Title: RBP2 (Retinol-binding protein 2), Sus scrofa

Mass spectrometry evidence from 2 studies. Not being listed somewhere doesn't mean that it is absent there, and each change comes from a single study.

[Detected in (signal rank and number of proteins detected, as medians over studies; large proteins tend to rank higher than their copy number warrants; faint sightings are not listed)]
• jejunum  no. 150 of 1300 (1 study)
• duodenum  no. 750 of 3500 (1 study)
• jejunum  no. 750 of 3500 (1 study)
• jejunum (Sus scrofa domesticus with Porcine epidemic diarrhea virus)  no. 510 of 1300 (1 study)
• stomach fundus  no. 1500 of 2400 (1 study)

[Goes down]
• jejunum of 7-day-old piglets | PEDV infection vs uninfected control | 4.9x (n=7)

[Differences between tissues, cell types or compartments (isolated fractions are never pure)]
• gastrointestinal mucus of adult pig | jejunum vs proximal colon | 2.7x higher (n=3)